**NRAP – Nebulin-related-anchoring protein in Homo sapiens**

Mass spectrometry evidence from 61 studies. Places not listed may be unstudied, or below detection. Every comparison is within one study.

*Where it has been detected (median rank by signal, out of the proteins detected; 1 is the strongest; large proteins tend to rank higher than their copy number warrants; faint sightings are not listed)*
  heart left ventricle	rank 240 of 3100 (5 studies, 170 to 860)
  skeletal muscle interstitial fluid	rank 100 of 380 (1 study)
  muscle-tendon tissue	rank 300 of 3000 (1 study)
  type 1 skeletal muscle fibers	rank 270 of 1900 (1 study)
  left atrial appendage	rank 300 of 2200 (1 study)
  type 2 skeletal muscle fibers	rank 290 of 1900 (1 study)
  skeletal muscle	rank 320 of 2100 (15 studies, middle half 240 to 700)
  heart	rank 500 of 4300 (2 studies, 380 to 620)
  left ventricle	rank 560 of 5000 (5 studies, 200 to 860)
  skeletal muscle fibers	rank 400 of 2300 (6 studies, 200 to 530)
  interventricular septum	rank 620 of 5400 (1 study)
  soleus muscle	rank 580 of 4700 (2 studies, 490 to 680)
  right atrium	rank 640 of 5200 (2 studies, 330 to 950)
  left atrium	rank 710 of 5300 (1 study)
  germinal vesicle oocytes	rank 1000 of 6000 (1 study)
  blastocyst	rank 1100 of 5800 (1 study)
  myocardium	rank 1000 of 2800 (1 study)
  cardiac organoids	rank 1500 of 5000 (2 studies, 1400 to 1600)
  lymph node	rank 970 of 2000 (1 study)
  2-cell embryo	rank 1700 of 6100 (1 study)
  left ventricle myocardium	rank 1200 of 2800 (1 study)
  PEO1 cells	rank 1800 of 6300 (1 study)
  thyroid	rank 1000 of 1900 (1 study)
  right atrial appendage	rank 1600 of 3900 (1 study)
  monocytes (Homo sapiens with Zika virus)	rank 1600 of 2800 (1 study)
  monocytes	rank 1600 of 2800 (1 study)
  brain	rank 2700 of 6300 (1 study)
  mitral valve	rank 1900 of 3000 (1 study)
  OVCAR-3 cells	rank 3500 of 7300 (1 study)
  midbrain organoids	rank 3800 of 6300 (1 study)
  OV231 cells	rank 4300 of 7200 (1 study)
  hippocampal graft (Homo sapiens with Mus musculus)	rank 5200 of 7600 (1 study)

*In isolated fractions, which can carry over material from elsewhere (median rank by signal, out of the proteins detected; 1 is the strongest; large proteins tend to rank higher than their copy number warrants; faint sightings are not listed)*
  skeletal muscle, mitochondria-enriched fraction	rank 270 of 1100 (1 study)

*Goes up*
  3D culture vs 2D adherent culture, control shGFP cells, in human A673 Ewing sarcoma cells: 1.3x (n=3)
  day 43 vs day 0 of differentiation, in human cerebral organoids derived from stem cells: 1.7x (n=4)
  day 70 vs day 0 of differentiation, in human cerebral organoids derived from stem cells: 2.2x (n=4)
  day 120 vs day 0 of differentiation, in human cerebral organoids derived from stem cells: 2.3x (n=4)
  testosterone, follistatin and myokine cocktail combined vs untreated, in human embryonic stem cell-derived skeletal muscle myotubes (GENEA016 line) differentiated in culture: 2x (n=3)
  follistatin vs untreated, in human embryonic stem cell-derived skeletal muscle myotubes (GENEA016 line) differentiated in culture: 5.9x (n=3)
  aortic valve stenosis vs mitral valve regurgitation, in left ventricular myocardial tissue of human adults: 1.6x (n=17)
  IGF1 supplementation vs none, day 7 of differentiation, in primary human myotubes differentiated in culture from skeletal muscle myoblasts in serum-free medium: 1.9x (n=4)
  IGF1 supplementation vs none, day 8 of differentiation, in primary human myotubes differentiated in culture from skeletal muscle myoblasts in serum-free medium: 1.8x (n=4)
  IGF1 supplementation vs none, day 9 of differentiation, in primary human myotubes differentiated in culture from skeletal muscle myoblasts in serum-free medium: 2.6x (n=4)
  day 10 vs day 1 of differentiation, with IGF1, in primary human myotubes differentiated in culture from skeletal muscle myoblasts in serum-free medium: 1.9x (n=4)

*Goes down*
  directed maturation protocol vs serum-free protocol, in human pluripotent stem cell-derived cardiac organoids: 1.6x (n=4)
  IFN-γ (24 h) vs no IFN-γ, both with PTP4A1 siRNA, in human NCI-H1944 lung adenocarcinoma cells: 1.5x (n=3)
  HFrEF without right ventricular dysfunction vs non-failing donor hearts, in right ventricular myocardium of human hearts: 2.7x (n=10)

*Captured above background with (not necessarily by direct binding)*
  anti-TBC1D4 pull-down (basal) vs control IgG, in anti-TBC1D4 immunoprecipitates from human skeletal muscle: 43x (n=4)
  anti-TBC1D4 pull-down (insulin-stimulated) vs control IgG, in anti-TBC1D4 immunoprecipitates from human skeletal muscle: 59x (n=4)

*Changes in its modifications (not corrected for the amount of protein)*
  K183 ubiquitylation (GlyGly on lysine) (Q86VF7): atrial fibrillation vs sinus rhythm, in left atrial appendage tissue of patients undergoing cardiac valve surgery: 1.9x lower (n=3)
  S152 phosphorylation (Q86VF7): advanced heart failure vs non-failing control, in left ventricle myocardium of adult humans: 2.1x lower (n=8)